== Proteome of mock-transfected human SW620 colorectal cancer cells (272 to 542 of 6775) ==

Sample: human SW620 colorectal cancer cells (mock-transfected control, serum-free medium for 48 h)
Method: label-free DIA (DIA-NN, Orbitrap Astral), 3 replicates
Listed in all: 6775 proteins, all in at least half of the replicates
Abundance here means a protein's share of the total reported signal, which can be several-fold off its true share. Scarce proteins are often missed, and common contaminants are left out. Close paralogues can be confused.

Gene	Protein id	Name	Amount (ppm)
APMAP	Q9HDC9	Adipocyte plasma membrane-associated protein	730
ATP1A1	P05023	Sodium/potassium-transporting ATPase subunit alpha-1	720
FKBP3	Q00688	Peptidyl-prolyl cis-trans isomerase FKBP3	720
SRM	P19623	Spermidine synthase	720
U2AF1	Q01081	Splicing factor U2AF 35 kDa subunit	710
RAB5C	P51148	Ras-related protein Rab-5C	710
KPNB1	Q14974	Importin subunit beta-1	700
HMGB1	P09429	High mobility group protein B1	700
COX6C	P09669	Cytochrome c oxidase subunit 6C	700
PSME1	Q06323	Proteasome activator complex subunit 1	690
FKBP4	Q02790	Peptidyl-prolyl cis-trans isomerase FKBP4	690
PCBD1	P61457	Pterin-4-alpha-carbinolamine dehydratase	690
LASP1	Q14847	LIM and SH3 domain protein 1	680
G3BP1	Q13283	Ras GTPase-activating protein-binding protein 1	680
RNH1	P13489	Ribonuclease inhibitor	680
PGD	P52209	6-phosphogluconate dehydrogenase, decarboxylating	670
PDIA4	P13667	Protein disulfide-isomerase A4	670
U2AF2	P26368	Splicing factor U2AF 65 kDa subunit	670
DDOST	P39656	Dolichyl-diphosphooligosaccharide--protein glycosyltransferase 48 kDa subunit	670
RPL38	P63173	Large ribosomal subunit protein eL38	670
HSPA4	P34932	Heat shock 70 kDa protein 4	660
PSPH	P78330	Phosphoserine phosphatase	660
ACTR2	P61160	Actin-related protein 2	660
SND1	Q7KZF4	Staphylococcal nuclease domain-containing protein 1	660
PYGB	P11216	Glycogen phosphorylase, brain form	660
HNRNPH1	P31943	Heterogeneous nuclear ribonucleoprotein H	660
CAPZA1	P52907	F-actin-capping protein subunit alpha-1	650
GLOD4	Q9HC38	Glyoxalase domain-containing protein 4	650
RPS14	P62263	Small ribosomal subunit protein uS11	650
ANXA5	P08758	Annexin A5	650
BSG	P35613	Basigin	640
EDF1	O60869	Endothelial differentiation-related factor 1	640
RCN1	Q15293	Reticulocalbin-1	640
MAPRE1	Q15691	Microtubule-associated protein RP/EB family member 1	630
PPP2R1A	P30153	Serine/threonine-protein phosphatase 2A 65 kDa regulatory subunit A alpha isoform	630
GLUD1	P00367	Glutamate dehydrogenase 1, mitochondrial	630
SERBP1	Q8NC51	SERPINE1 mRNA-binding protein 1	630
RPS28	P62857	Small ribosomal subunit protein eS28	630
ACAT1	P24752	Acetyl-CoA acetyltransferase, mitochondrial	620
CAPRIN1	Q14444	Caprin-1	620
WDR1	O75083	WD repeat-containing protein 1	610
SLC1A5	Q15758	Neutral amino acid transporter B(0)	610
PSAT1	Q9Y617	Phosphoserine aminotransferase	610
GARS1	P41250	Glycine--tRNA ligase	610
TPT1	P13693	Translationally-controlled tumor protein	610
PSMA4	P25789	Proteasome subunit alpha type-4	600
CAPZB	P47756	F-actin-capping protein subunit beta	600
MATR3	P43243	Matrin-3	590
EIF6	P56537	Eukaryotic translation initiation factor 6	590
SNRPD3	P62318	Small nuclear ribonucleoprotein Sm D3	580
TARS1	P26639	Threonine--tRNA ligase 1, cytoplasmic	580
KIFC1	Q9BW19	Kinesin-like protein KIFC1	580
RUVBL1	Q9Y265	RuvB-like 1	580
CSE1L	P55060	Exportin-2	580
HPRT1	P00492	Hypoxanthine-guanine phosphoribosyltransferase	570
TOMM40	O96008	Mitochondrial import receptor subunit TOM40 homolog	570
TMPO	P42166	Lamina-associated polypeptide 2, isoform alpha	570
PRPF19	Q9UMS4	Pre-mRNA-processing factor 19	570
BLMH	Q13867	Bleomycin hydrolase	570
TMEM109	Q9BVC6	Voltage-gated monoatomic cation channel TMEM109	570
CDC37	Q16543	Hsp90 co-chaperone Cdc37	570
EIF5A	P63241	Eukaryotic translation initiation factor 5A-1	560
DDX21	Q9NR30	Nucleolar RNA helicase 2	560
IMPDH2	P12268	Inosine-5'-monophosphate dehydrogenase 2	550
NACA	E9PAV3	Nascent polypeptide-associated complex subunit alpha, muscle-specific form	550
LRRC59	Q96AG4	Leucine-rich repeat-containing protein 59	550
HSD17B10	Q99714	3-hydroxyacyl-CoA dehydrogenase type-2	550
OLA1	Q9NTK5	Obg-like ATPase 1	540
TAGLN2	P37802	Transgelin-2	540
MYL9	P24844	Myosin regulatory light polypeptide 9	540
LMNB1	P20700	Lamin-B1	540
PRPF8	Q6P2Q9	Pre-mRNA-processing-splicing factor 8	540
PSMD13	Q9UNM6	26S proteasome non-ATPase regulatory subunit 13	540
YARS1	P54577	Tyrosine--tRNA ligase, cytoplasmic	530
ACLY	P53396	ATP-citrate synthase	530
HNRNPL	P14866	Heterogeneous nuclear ribonucleoprotein L	530
RPN2	P04844	Dolichyl-diphosphooligosaccharide--protein glycosyltransferase subunit 2	530
ELAVL1	Q15717	ELAV-like protein 1	530
VCL	P18206	Vinculin	520
LGALS3BP	Q08380	Galectin-3-binding protein	520
CAPNS1	P04632	Calpain small subunit 1	520
EIF5	P55010	Eukaryotic translation initiation factor 5	520
KHSRP	Q92945	Far upstream element-binding protein 2	520
USP14	P54578	Ubiquitin carboxyl-terminal hydrolase 14	520
SERPINH1	P50454	Serpin H1	520
MTHFD1	P11586	C-1-tetrahydrofolate synthase, cytoplasmic	510
HSPA1A/HSPA1B	P0DMV8	Heat shock 70 kDa protein 1A	510
DIABLO	Q9NR28	Diablo IAP-binding mitochondrial protein	510
SNRNP70	P08621	U1 small nuclear ribonucleoprotein 70 kDa	510
SUCLG1	P53597	Succinate--CoA ligase [ADP/GDP-forming] subunit alpha, mitochondrial	510
MARCKSL1	P49006	MARCKS-related protein	510
ETFB	P38117	Electron transfer flavoprotein subunit beta	510
DSTN	P60981	Destrin	500
ILF2	Q12905	Interleukin enhancer-binding factor 2	500
EIF3B	P55884	Eukaryotic translation initiation factor 3 subunit B	500
NAP1L4	Q99733	Nucleosome assembly protein 1-like 4	500
ARCN1	P48444	Coatomer subunit delta	500
SRSF7	Q16629	Serine/arginine-rich splicing factor 7	490
PDCD6IP	Q8WUM4	Programmed cell death 6-interacting protein	490
BUB3	O43684	Mitotic checkpoint protein BUB3	490
SORD	Q00796	Sorbitol dehydrogenase	490
FKBP2	P26885	Peptidyl-prolyl cis-trans isomerase FKBP2	490
PRMT1	Q99873	Protein arginine N-methyltransferase 1	490
GART	P22102	Trifunctional purine biosynthetic protein adenosine-3	490
TXNDC5	Q8NBS9	Thioredoxin domain-containing protein 5	480
SSR1	P43307	Translocon-associated protein subunit alpha	480
GMDS	O60547	GDP-mannose 4,6 dehydratase	480
ERO1A	Q96HE7	ERO1-like protein alpha	480
HNRNPAB	Q99729	Heterogeneous nuclear ribonucleoprotein A/B	480
FSCN1	Q16658	Fascin	480
ARPC3	O15145	Actin-related protein 2/3 complex subunit 3	480
PSMB3	P49720	Proteasome subunit beta type-3	480
ARPC2	O15144	Actin-related protein 2/3 complex subunit 2	470
ATP5F1C	P36542	ATP synthase F(1) complex subunit gamma, mitochondrial	470
PSMB2	P49721	Proteasome subunit beta type-2	470
CTSD	P07339	Cathepsin D	470
EIF3E	P60228	Eukaryotic translation initiation factor 3 subunit E	470
EIF4A3	P38919	Eukaryotic initiation factor 4A-III	460
ALDH2	P05091	Aldehyde dehydrogenase, mitochondrial	460
MYL12B/MYL12A	O14950	Myosin regulatory light chain 12B	460
GMPS	P49915	GMP synthase [glutamine-hydrolyzing]	460
ECI1	P42126	Enoyl-CoA delta isomerase 1, mitochondrial	460
RBP1	P09455	Retinol-binding protein 1	460
ANXA4	P09525	Annexin A4	460
BAIAP2	Q9UQB8	BAR/IMD domain-containing adapter protein 2	460
PSMB7	Q99436	Proteasome subunit beta type-7	460
SF3B3	Q15393	Splicing factor 3B subunit 3	460
ETF1	P62495	Eukaryotic peptide chain release factor subunit 1	460
SAR1A	Q9NR31	Small COPII coat GTPase SAR1A	450
HNRNPUL2	Q1KMD3	Heterogeneous nuclear ribonucleoprotein U-like protein 2	450
FH	P07954	Fumarate hydratase, mitochondrial	450
PLS3	P13797	Plastin-3	450
EPRS1	P07814	Bifunctional glutamate/proline--tRNA ligase	450
COPA	P53621	Coatomer subunit alpha	450
RPLP2	P05387	Large ribosomal subunit protein P2	450
SBDS	Q9Y3A5	Ribosome maturation protein SBDS	450
NUTF2	P61970	Nuclear transport factor 2	450
RTCB	Q9Y3I0	RNA-splicing ligase RtcB homolog	450
PTBP2	Q9UKA9	Polypyrimidine tract-binding protein 2	450
DNAJA2	O60884	DnaJ homolog subfamily A member 2	450
RAP1A	P62834	Ras-related protein Rap-1A	450
SLC3A2	P08195	Amino acid transporter heavy chain SLC3A2	440
ATP5PO	P48047	ATP synthase peripheral stalk subunit OSCP, mitochondrial	440
DDX1	Q92499	ATP-dependent RNA helicase DDX1	440
SIPA1	Q96FS4	Signal-induced proliferation-associated protein 1	440
ATP5PB	P24539	ATP synthase peripheral stalk subunit b, mitochondrial	440
PHGDH	O43175	D-3-phosphoglycerate dehydrogenase	440
SLIRP	Q9GZT3	SRA stem-loop-interacting RNA-binding protein, mitochondrial	440
AIFM1	O95831	Apoptosis-inducing factor 1, mitochondrial	440
RCC2	Q9P258	Protein RCC2	440
PSMC1	P62191	26S proteasome regulatory subunit 4	440
HSPH1	Q92598	Heat shock protein 105 kDa	440
RAB6A	P20340	Ras-related protein Rab-6A	430
UBE2L3	P68036	Ubiquitin-conjugating enzyme E2 L3	430
ALYREF	Q86V81	THO complex subunit 4	430
PSMC5	P62195	26S proteasome regulatory subunit 8	430
TRIR	Q9BQ61	Telomerase RNA component interacting RNase	430
SRSF6	Q13247	Serine/arginine-rich splicing factor 6	430
TFAM	Q00059	Transcription factor A, mitochondrial	430
CASK	O14936	Peripheral plasma membrane protein CASK	430
SEPTIN9	Q9UHD8	Septin-9	430
LTA4H	P09960	Leukotriene A-4 hydrolase	430
TSPAN3	O60637	Tetraspanin-3	420
DPYSL2	Q16555	Dihydropyrimidinase-related protein 2	420
AHNAK	Q09666	Neuroblast differentiation-associated protein AHNAK	420
EIF3A	Q14152	Eukaryotic translation initiation factor 3 subunit A	420
RRM2	P31350	Ribonucleoside-diphosphate reductase subunit M2	420
RUVBL2	Q9Y230	RuvB-like 2	420
RSL1D1	O76021	Ribosomal L1 domain-containing protein 1	420
HNRNPA0	Q13151	Heterogeneous nuclear ribonucleoprotein A0	420
PRKDC	P78527	DNA-dependent protein kinase catalytic subunit	420
NAT10	Q9H0A0	RNA cytidine acetyltransferase	420
IPO5	O00410	Importin-5	420
SEC61B	P60468	Protein transport protein Sec61 subunit beta	420
PNP	P00491	Purine nucleoside phosphorylase	420
YWHAH	Q04917	14-3-3 protein eta	410
SOD2	P04179	Superoxide dismutase [Mn], mitochondrial	410
CD9	P21926	CD9 antigen	410
KPNA2	P52292	Importin subunit alpha-1	410
EIF3C	Q99613	Eukaryotic translation initiation factor 3 subunit C	410
RARS1	P54136	Arginine--tRNA ligase, cytoplasmic	410
RALY	Q9UKM9	RNA-binding protein Raly	410
TMEM33	P57088	Transmembrane protein 33	410
LSM4	Q9Y4Z0	U6 snRNA-associated Sm-like protein LSm4	410
EIF3K	Q9UBQ5	Eukaryotic translation initiation factor 3 subunit K	410
DARS1	P14868	Aspartate--tRNA ligase, cytoplasmic	410
IMMT	Q16891	MICOS complex subunit MIC60	410
RBM8A	Q9Y5S9	RNA-binding protein 8A	410
SARS1	P49591	Serine--tRNA ligase, cytoplasmic	400
PSMA3	P25788	Proteasome subunit alpha type-3	400
ABCE1	P61221	ATP-binding cassette sub-family E member 1	400
DEK	P35659	Protein DEK	400
PTMS	P20962	Parathymosin	400
DDX19A	Q9NUU7	ATP-dependent RNA helicase DDX19A	400
SURF4	O15260	Surfeit locus protein 4	400
CHMP4B	Q9H444	Charged multivesicular body protein 4b	400
THOC5	Q13769	THO complex subunit 5	400
HYOU1	Q9Y4L1	Hypoxia up-regulated protein 1	400
TMED9	Q9BVK6	Transmembrane emp24 domain-containing protein 9	400
RAB11B	Q15907	Ras-related protein Rab-11B	390
SFXN1	Q9H9B4	Sideroflexin-1	390
IARS1	P41252	Isoleucine--tRNA ligase, cytoplasmic	390
CAP1	Q01518	Adenylyl cyclase-associated protein 1	390
PSMC3	P17980	26S proteasome regulatory subunit 6A	390
CMPK1	P30085	UMP-CMP kinase	390
DYNC1H1	Q14204	Cytoplasmic dynein 1 heavy chain 1	390
HSD17B12	Q53GQ0	Very-long-chain 3-oxoacyl-CoA reductase	390
PDAP1	Q13442	28 kDa heat- and acid-stable phosphoprotein	390
EBP	Q15125	3-beta-hydroxysteroid-Delta(8),Delta(7)-isomerase	390
DNAJC2	Q99543	DnaJ homolog subfamily C member 2	390
PSME2	Q9UL46	Proteasome activator complex subunit 2	390
EIF3I	Q13347	Eukaryotic translation initiation factor 3 subunit I	380
SARNP	P82979	SAP domain-containing ribonucleoprotein	380
SF3B2	Q13435	Splicing factor 3B subunit 2	380
PSMD7	P51665	26S proteasome non-ATPase regulatory subunit 7	380
LMAN2	Q12907	Vesicular integral-membrane protein VIP36	380
EIF2S2	P20042	Eukaryotic translation initiation factor 2 subunit 2	380
GHITM	Q9H3K2	Growth hormone-inducible transmembrane protein	380
ACADM	P11310	Medium-chain specific acyl-CoA dehydrogenase, mitochondrial	380
UBE2V1	Q13404	Ubiquitin-conjugating enzyme E2 variant 1	380
CHCHD3	Q9NX63	MICOS complex subunit MIC19	370
DLST	P36957	Dihydrolipoyllysine-residue succinyltransferase component of 2-oxoglutarate dehydrogenase complex, mitochondrial	370
FAU	P62861	Ubiquitin-like FUBI-ribosomal protein eS30 fusion protein	370
GSS	P48637	Glutathione synthetase	370
CPNE1	Q99829	Copine-1	370
DLAT	P10515	Dihydrolipoyllysine-residue acetyltransferase component of pyruvate dehydrogenase complex, mitochondrial	370
PARP1	P09874	Poly [ADP-ribose] polymerase 1	370
BCLAF1	Q9NYF8	Bcl-2-associated transcription factor 1	370
FEN1	P39748	Flap endonuclease 1	370
DNAJC8	O75937	DnaJ homolog subfamily C member 8	370
VAPA	Q9P0L0	Vesicle-associated membrane protein-associated protein A	370
CDK1	P06493	Cyclin-dependent kinase 1	370
DSP	P15924	Desmoplakin	370
PRPS1	P60891	Ribose-phosphate pyrophosphokinase 1	360
SAE1	Q9UBE0	SUMO-activating enzyme subunit 1	360
GSPT1	P15170	Eukaryotic peptide chain release factor GTP-binding subunit ERF3A	360
TMED10	P49755	Transmembrane emp24 domain-containing protein 10	360
NOLC1	Q14978	Nucleolar and coiled-body phosphoprotein 1	360
TBCA	O75347	Tubulin-specific chaperone A	360
PSMD8	P48556	26S proteasome non-ATPase regulatory subunit 8	360
UBE2M	P61081	NEDD8-conjugating enzyme Ubc12	360
HADHA	P40939	Trifunctional enzyme subunit alpha, mitochondrial	360
EIF1AX	P47813	Eukaryotic translation initiation factor 1A, X-chromosomal	360
SF3B1	O75533	Splicing factor 3B subunit 1	360
TCEA1	P23193	Transcription elongation factor A protein 1	360
PSMA6	P60900	Proteasome subunit alpha type-6	360
ATAD3B	Q5T9A4	ATPase family AAA domain-containing protein 3B	360
PUF60	Q9UHX1	Poly(U)-binding-splicing factor PUF60	360
EIF3M	Q7L2H7	Eukaryotic translation initiation factor 3 subunit M	360
DDB1	Q16531	DNA damage-binding protein 1	360
FXR2	P51116	RNA-binding protein FXR2	350
EIF3D	O15371	Eukaryotic translation initiation factor 3 subunit D	350
SLC16A3	O15427	Monocarboxylate transporter 4	350
ACTR3	P61158	Actin-related protein 3	350
STOML2	Q9UJZ1	Stomatin-like protein 2, mitochondrial	350
CARS1	P49589	Cysteine--tRNA ligase, cytoplasmic	350
SNRPA1	P09661	U2 small nuclear ribonucleoprotein A'	350
NOP2	P46087	28S rRNA (cytosine(4447)-C(5))-methyltransferase	350
SNRPC	P09234	U1 small nuclear ribonucleoprotein C	350
ATP2A2	P16615	Sarcoplasmic/endoplasmic reticulum calcium ATPase 2	350
RECQL	P46063	ATP-dependent DNA helicase Q1	350
SSR4	P51571	Translocon-associated protein subunit delta	350
FLNB	O75369	Filamin-B	350
TES	Q9UGI8	Testin	350
GNB1	P62873	Guanine nucleotide-binding protein G(I)/G(S)/G(T) subunit beta-1	340
HSPE1	P61604	10 kDa heat shock protein, mitochondrial	340
TMX1	Q9H3N1	Thioredoxin-related transmembrane protein 1	340
NNT	Q13423	NAD(P) transhydrogenase, mitochondrial	340
UBE2N	P61088	Ubiquitin-conjugating enzyme E2 N	340
MCTS1	Q9ULC4	Malignant T-cell-amplified sequence 1	340
ANXA11	P50995	Annexin A11	340